Purine riboside

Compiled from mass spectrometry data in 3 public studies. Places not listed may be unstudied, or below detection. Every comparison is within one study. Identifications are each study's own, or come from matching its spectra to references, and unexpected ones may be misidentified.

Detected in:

  blood plasma (Homo sapiens) — 1 study
  blood serum (Mus musculus) — 1 study
  brain (Rattus norvegicus) — 1 study
  liver (Rattus norvegicus) — 1 study